**Saccharomyces cerevisiae SMM1 tRNA-dihydrouridine(20) synthase [NAD(P)+]**

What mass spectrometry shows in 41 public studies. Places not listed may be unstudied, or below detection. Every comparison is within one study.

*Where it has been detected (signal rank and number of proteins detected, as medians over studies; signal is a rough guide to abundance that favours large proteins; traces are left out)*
cultured cells	no. 1700 of 3800 (38 studies, middle half 1600 to 2200)
meiotic cells	no. 1500 of 2600 (1 study)

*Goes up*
two-compartment scale-down system with glucose gradients vs single well-mixed chemostat [glucose-limited chemostat cultures of Saccharomyces cerevisiae CEN.PK113-7D]: 1.5× (n=18)
2 h recovery vs YPE growth, wild type [Saccharomyces cerevisiae cells]: 1.6× (n=3)
desiccated and rehydrated soluble fraction vs total lysate [clarified lysate of Saccharomyces cerevisiae BY4742 cells from log-phase culture]: 1.7× (n=3)
37 °C vs 23 °C in wild type [mitochondria isolated from Saccharomyces cerevisiae YPH499 cells]: 2× (n=4)

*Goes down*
Sam37 S194E,S199E,T201E phosphomimetic mutant vs wild type, both at 37 °C [mitochondria isolated from Saccharomyces cerevisiae YPH499 cells]: 2.2× (n=4)